== Gli-1 (Gamma-gliadin), Triticum aestivum ==

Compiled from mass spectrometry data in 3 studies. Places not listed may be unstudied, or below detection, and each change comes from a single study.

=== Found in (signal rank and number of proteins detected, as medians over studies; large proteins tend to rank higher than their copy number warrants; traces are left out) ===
yeast bread (Triticum aestivum with Saccharomyces cerevisiae) — #29 of 1400 (1 study)
sourdough bread (microbial community with Triticum aestivum) — #63 of 1800 (1 study)
sourdough (microbial community with Triticum aestivum) — #150 of 2500 (1 study)
wheat flour — #290 of 1900 (1 study)
sub-aleurone — #300 of 710 (1 study)
aleurone — #330 of 810 (1 study)
starchy endosperm — #480 of 830 (1 study)
root — #3400 of 6100 (1 study)